**xrcc1, DNA repair protein XRCC1 in Danio rerio**

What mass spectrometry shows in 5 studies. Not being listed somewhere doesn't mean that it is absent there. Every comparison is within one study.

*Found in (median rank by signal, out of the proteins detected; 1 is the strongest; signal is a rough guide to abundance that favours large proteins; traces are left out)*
- larval trunk: no. 1100 of 5700 (1 study)
- embryo: no. 2000 of 3800 (1 study)
- PAC2 cells: no. 3000 of 6400 (1 study)
- sperm: no. 2600 of 4700 (1 study)
- liver: no. 3300 of 5200 (1 study)

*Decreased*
- zebrafish PAC2 embryonic cell line cultured cells; day 28 (late stationary phase) vs day 4 (early exponential phase): 2.1-fold (n=3)
- zebrafish PAC2 embryonic cell line cultured cells; day 18 (early stationary phase) vs day 7 (mid-exponential phase): 1.8-fold (n=3)